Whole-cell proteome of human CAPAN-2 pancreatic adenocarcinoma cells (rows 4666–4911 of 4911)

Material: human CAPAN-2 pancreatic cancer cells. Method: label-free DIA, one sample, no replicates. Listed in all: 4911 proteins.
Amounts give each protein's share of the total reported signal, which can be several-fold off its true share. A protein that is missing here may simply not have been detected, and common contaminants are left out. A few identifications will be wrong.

gene	protein_name	abundance (ppm)
ERCC6	DNA excision repair protein ERCC-6	1.3
COL12A1	Collagen alpha-1(XII) chain	1.3
DHX37	Probable ATP-dependent RNA helicase DHX37	1.3
DVL2	Segment polarity protein dishevelled homolog DVL-2	1.3
FADS1	Acyl-CoA (8-3)-desaturase	1.2
MAEA	E3 ubiquitin-protein transferase MAEA	1.2
PARG	Poly(ADP-ribose) glycohydrolase	1.2
TIMP2	Metalloproteinase inhibitor 2	1.2
USP22	Ubiquitin carboxyl-terminal hydrolase 22	1.2
MPZL1	Myelin protein zero-like protein 1	1.2
AGMAT	Guanidino acid hydrolase, mitochondrial	1.2
DHX33	ATP-dependent RNA helicase DHX33	1.2
SLC39A14	Metal cation symporter ZIP14	1.2
KCTD5	BTB/POZ domain-containing protein KCTD5	1.2
TANK	TRAF family member-associated NF-kappa-B activator	1.2
RBM4B	RNA-binding protein 4B	1.2
SNX17	Sorting nexin-17	1.2
SPARC	SPARC	1.2
SFXN4	Sideroflexin-4	1.2
DDX55	ATP-dependent RNA helicase DDX55	1.2
FAIM	Fas apoptotic inhibitory molecule 1	1.2
FOSL1	Fos-related antigen 1	1.2
SMAP2	Stromal membrane-associated protein 2	1.2
ZDHHC13	Palmitoyltransferase ZDHHC13	1.2
CHURC1	Protein Churchill	1.2
UBAP2	Ubiquitin-associated protein 2	1.2
RABGEF1	Rab5 GDP/GTP exchange factor	1.2
COL5A2	Collagen alpha-2(V) chain	1.2
PHACTR4	Phosphatase and actin regulator 4	1.2
COA6	Cytochrome c oxidase assembly factor 6 homolog	1.2
ZNF281	Zinc finger protein 281	1.2
CFAP298	Cilia- and flagella-associated protein 298	1.2
ABLIM3	Actin-binding LIM protein 3	1.1
NUDT16L1	Tudor-interacting repair regulator protein	1.1
YTHDC2	3'-5' RNA helicase YTHDC2	1.1
SCO1	Protein SCO1 homolog, mitochondrial	1.1
INTS10	Integrator complex subunit 10	1.1
LPCAT1	Lysophosphatidylcholine acyltransferase 1	1.1
SMAD2	Mothers against decapentaplegic homolog 2	1.1
TOX4	TOX high mobility group box family member 4	1.1
RFX5	DNA-binding protein RFX5	1.1
RIOK2	Serine/threonine-protein kinase RIO2	1.1
GK	Glycerol kinase	1.1
TACC1	Transforming acidic coiled-coil-containing protein 1	1.1
TERF2IP	Telomeric repeat-binding factor 2-interacting protein 1	1.1
IRS1	Insulin receptor substrate 1	1.1
MICAL2	[F-actin]-monooxygenase MICAL2	1.1
DAXX	Death domain-associated protein 6	1.1
CEP55	Centrosomal protein of 55 kDa	1.1
MIER1	Mesoderm induction early response protein 1	1.1
IGF2	Insulin-like growth factor 2	1.1
C3orf38	Uncharacterized protein C3orf38	1.1
BCL10	B-cell lymphoma/leukemia 10	1.1
DCBLD2	Discoidin, CUB and LCCL domain-containing protein 2	1.1
SDC1	Syndecan-1	1.1
RNASET2	Ribonuclease T2	1.1
IMPDH1	Inosine-5'-monophosphate dehydrogenase 1	1.1
MLLT11	Protein AF1q	1.1
ATP11B	Phospholipid-transporting ATPase IF	1.1
YEATS4	YEATS domain-containing protein 4	1.1
RBM6	RNA-binding protein 6	1
DNAH8	Dynein axonemal heavy chain 8	1
ITGB3	Integrin beta-3	1
FARS2	Phenylalanine--tRNA ligase, mitochondrial	1
CHTF18	Chromosome transmission fidelity protein 18 homolog	1
SNRNP27	U4/U6.U5 small nuclear ribonucleoprotein 27 kDa protein	1
RTL8C	Retrotransposon Gag-like protein 8C	1
COL11A1	Collagen alpha-1(XI) chain	1
CDYL	Chromodomain Y-like protein	1
RLIG1	RNA ligase 1	1
INTS4	Integrator complex subunit 4	0.99
HAUS1	HAUS augmin-like complex subunit 1	0.99
MKLN1	Muskelin	0.99
TRIM32	E3 ubiquitin-protein ligase TRIM32	0.99
SLC25A32	Solute carrier family 25 member 32	0.98
ALG10	Dol-P-Glc:Glc(2)Man(9)GlcNAc(2)-PP-Dol alpha-1,2-glucosyltransferase	0.97
VPS13C	Intermembrane lipid transfer protein VPS13C	0.96
STEAP4	Metalloreductase STEAP4	0.95
LCMT1	Leucine carboxyl methyltransferase 1	0.95
RRM2B	Ribonucleoside-diphosphate reductase subunit M2 B	0.94
F2RL1	Proteinase-activated receptor 2	0.93
DOCK6	Dedicator of cytokinesis protein 6	0.92
NT5C3B	7-methylguanosine phosphate-specific 5'-nucleotidase	0.91
NEDD4L	E3 ubiquitin-protein ligase NEDD4-like	0.91
TTC5	Tetratricopeptide repeat protein 5	0.91
CDC34	Ubiquitin-conjugating enzyme E2 R1	0.9
SAMD1	Sterile alpha motif domain-containing protein 1	0.9
XPO6	Exportin-6	0.9
SLFN11	Schlafen family member 11	0.89
POLR3C	DNA-directed RNA polymerase III subunit RPC3	0.89
POSTN	Periostin	0.87
TUT7	Terminal uridylyltransferase 7	0.87
REPIN1	DNA-binding protein REPIN1	0.87
TNS4	Tensin-4	0.87
MED23	Mediator of RNA polymerase II transcription subunit 23	0.85
RBMS1	RNA-binding motif, single-stranded-interacting protein 1	0.85
KIAA1671	Uncharacterized protein KIAA1671	0.85
PLEKHG3	Pleckstrin homology domain-containing family G member 3	0.84
SYNPO	Synaptopodin	0.84
RPAP1	RNA polymerase II-associated protein 1	0.83
UBP1	Upstream-binding protein 1	0.83
ENO3	Beta-enolase	0.82
POLR2M	DNA-directed RNA polymerase II subunit GRINL1A, isoforms 4/5	0.81
IREB2	Iron-responsive element-binding protein 2	0.81
AGAP3	Arf-GAP with GTPase, ANK repeat and PH domain-containing protein 3	0.81
ITPRIP	Inositol 1,4,5-trisphosphate receptor-interacting protein	0.81
RAP2C	Ras-related protein Rap-2c	0.79
LRWD1	Leucine-rich repeat and WD repeat-containing protein 1	0.79
TIPIN	TIMELESS-interacting protein	0.79
NVL	Nuclear valosin-containing protein-like	0.78
MDC1	Mediator of DNA damage checkpoint protein 1	0.78
LYSMD2	LysM and putative peptidoglycan-binding domain-containing protein 2	0.78
NT5DC3	5'-nucleotidase domain-containing protein 3	0.77
BRD3	Bromodomain-containing protein 3	0.76
FBXO7	F-box only protein 7	0.76
MTMR9	Myotubularin-related protein 9	0.76
PTPN2	Tyrosine-protein phosphatase non-receptor type 2	0.75
ERRFI1	ERBB receptor feedback inhibitor 1	0.75
NCOR2	Nuclear receptor corepressor 2	0.74
CFAP36	Cilia- and flagella-associated protein 36	0.74
ANO10	Anoctamin-10	0.74
METTL2B	tRNA N(3)-cytidine methyltransferase METTL2B	0.73
FBXO30	F-box only protein 30	0.73
S100A2	Protein S100-A2	0.73
FAR1	Fatty acyl-CoA reductase 1	0.73
LYZ	Lysozyme C	0.73
RAF1	RAF proto-oncogene serine/threonine-protein kinase	0.72
RPF1	Ribosome production factor 1	0.72
CPNE8	Copine-8	0.71
BECN1	Beclin-1	0.71
HPD	4-hydroxyphenylpyruvate dioxygenase	0.71
NCAPG2	Condensin-2 complex subunit G2	0.7
WWP1	NEDD4-like E3 ubiquitin-protein ligase WWP1	0.69
NEDD4	E3 ubiquitin-protein ligase NEDD4	0.69
STIM1	Stromal interaction molecule 1	0.69
USP8	Ubiquitin carboxyl-terminal hydrolase 8	0.69
ANKRD52	Serine/threonine-protein phosphatase 6 regulatory ankyrin repeat subunit C	0.69
PLK1	Serine/threonine-protein kinase PLK1	0.68
ZBTB7A	Zinc finger and BTB domain-containing protein 7A	0.68
DTX2	Probable E3 ubiquitin-protein ligase DTX2	0.68
PHYH	Phytanoyl-CoA dioxygenase, peroxisomal	0.67
CYFIP2	Cytoplasmic FMR1-interacting protein 2	0.67
BRAP	BRCA1-associated protein	0.67
TBC1D8	TBC1 domain family member 8	0.66
NEK6	Serine/threonine-protein kinase Nek6	0.66
MTR	Methionine synthase	0.66
PHC3	Polyhomeotic-like protein 3	0.65
AFG2B	ATPase family gene 2 protein homolog B	0.65
PTCD1	Pentatricopeptide repeat-containing protein 1, mitochondrial	0.64
HAUS4	HAUS augmin-like complex subunit 4	0.64
VAV1	Proto-oncogene vav	0.63
UBASH3B	Ubiquitin-associated and SH3 domain-containing protein B	0.63
MIEN1	Migration and invasion enhancer 1	0.63
EIF2AK4	eIF-2-alpha kinase GCN2	0.63
RAB9B	Ras-related protein Rab-9B	0.62
GATC	Glutamyl-tRNA(Gln) amidotransferase subunit C, mitochondrial	0.62
MICAL3	[F-actin]-monooxygenase MICAL3	0.62
FSD1	Fibronectin type III and SPRY domain-containing protein 1	0.61
RABEP1	Rab GTPase-binding effector protein 1	0.61
ALAS1	5-aminolevulinate synthase, non-specific, mitochondrial	0.6
CPNE7	Copine-7	0.6
GSPT2	Eukaryotic peptide chain release factor GTP-binding subunit ERF3B	0.6
MTMR14	Phosphatidylinositol-3,5-bisphosphate 3-phosphatase MTMR14	0.6
MRGBP	MRG/MORF4L-binding protein	0.6
PDCD2L	Programmed cell death protein 2-like	0.6
ZNF217	Zinc finger protein 217	0.59
SMG1	Serine/threonine-protein kinase SMG1	0.59
ACBD7	Acyl-CoA-binding domain-containing protein 7	0.59
PIP5K1A	Phosphatidylinositol 4-phosphate 5-kinase type-1 alpha	0.58
TBC1D10A	TBC1 domain family member 10A	0.58
CEP97	Centrosomal protein of 97 kDa	0.58
COL18A1	Collagen alpha-1(XVIII) chain	0.58
TRIM5	Tripartite motif-containing protein 5	0.57
GTF2H1	General transcription factor IIH subunit 1	0.57
SEMA7A	Semaphorin-7A	0.57
SCO2	Protein SCO2 homolog, mitochondrial	0.56
SDSL	Serine dehydratase-like	0.56
EREG	Proepiregulin	0.56
PALM	Paralemmin-1	0.55
TOM1L2	TOM1-like protein 2	0.55
FXYD2	Sodium/potassium-transporting ATPase subunit gamma	0.55
TP63	Tumor protein 63	0.55
CCN1	CCN family member 1	0.54
UBAC1	Ubiquitin-associated domain-containing protein 1	0.53
ACAD10	Acyl-CoA dehydrogenase family member 10	0.53
ZNF428	Zinc finger protein 428	0.53
TJAP1	Tight junction-associated protein 1	0.52
STARD3NL	STARD3 N-terminal-like protein	0.52
USP16	Ubiquitin carboxyl-terminal hydrolase 16	0.52
ITM2C	Integral membrane protein 2C	0.52
EPN2	Epsin-2	0.51
NECTIN3	Nectin-3	0.51
ZWILCH	Protein zwilch homolog	0.51
TMEM63B	Mechanosensitive cation channel TMEM63B	0.51
MAGED1	Melanoma-associated antigen D1	0.51
LOXL2	Lysyl oxidase homolog 2	0.5
PNPLA2	Patatin-like phospholipase domain-containing protein 2	0.5
NOPCHAP1	NOP protein chaperone 1	0.49
TLK2	Serine/threonine-protein kinase tousled-like 2	0.49
PDLIM2	PDZ and LIM domain protein 2	0.48
RUFY3	Protein RUFY3	0.48
RAB11FIP5	Rab11 family-interacting protein 5	0.48
HAUS6	HAUS augmin-like complex subunit 6	0.48
FPGS	Folylpolyglutamate synthase, mitochondrial	0.47
PANK2	Pantothenate kinase 2, mitochondrial	0.47
LTV1	Protein LTV1 homolog	0.47
PIK3C3	Phosphatidylinositol 3-kinase catalytic subunit type 3	0.46
SETD1A	Histone-lysine N-methyltransferase SETD1A	0.46
ANKRD50	Ankyrin repeat domain-containing protein 50	0.46
COMP	Cartilage oligomeric matrix protein	0.46
OSBPL5	Oxysterol-binding protein-related protein 5	0.45
BRD8	Bromodomain-containing protein 8	0.45
POLA1	DNA polymerase alpha catalytic subunit	0.44
HSD17B2	17-beta-hydroxysteroid dehydrogenase type 2	0.43
NOTCH2	Neurogenic locus notch homolog protein 2	0.43
ABHD6	Monoacylglycerol lipase ABHD6	0.42
PHLDB2	Pleckstrin homology-like domain family B member 2	0.41
TDRD7	Tudor domain-containing protein 7	0.41
TYMS	Thymidylate synthase	0.41
HECTD3	E3 ubiquitin-protein ligase HECTD3	0.4
SIL1	Nucleotide exchange factor SIL1	0.39
FAM120B	Constitutive coactivator of peroxisome proliferator-activated receptor gamma	0.38
MAOB	Amine oxidase [flavin-containing] B	0.38
UHRF2	E3 ubiquitin-protein ligase UHRF2	0.37
FKBP14	Peptidyl-prolyl cis-trans isomerase FKBP14	0.37
FTSJ1	tRNA (cytidine(32)/guanosine(34)-2'-O)-methyltransferase	0.37
TTYH3	Protein tweety homolog 3	0.36
POLR3E	DNA-directed RNA polymerase III subunit RPC5	0.36
PPP1R9B	Neurabin-2	0.35
SYNJ2	Synaptojanin-2	0.35
FAM210A	Protein FAM210A	0.34
GNG4	Guanine nucleotide-binding protein G(I)/G(S)/G(O) subunit gamma-4	0.34
ZNF280C	Zinc finger protein 280C	0.34
CASP1	Caspase-1	0.33
SEMA3C	Semaphorin-3C	0.33
ITGA1	Integrin alpha-1	0.32
MNAT1	CDK-activating kinase assembly factor MAT1	0.31
CHD9	Chromodomain-helicase-DNA-binding protein 9	0.3
ZNF451	E3 SUMO-protein ligase ZNF451	0.3
SRBD1	S1 RNA-binding domain-containing protein 1	0.28
SNCA	Alpha-synuclein	0.28
GPSM1	G-protein-signaling modulator 1	0.27
CD99L2	CD99 antigen-like protein 2	0.27
SPRY2	Protein sprouty homolog 2	0.23
SPTLC3	Serine palmitoyltransferase 3	0.2
R-HSA-4608870	Asymmetric localization of PCP proteins	0.000012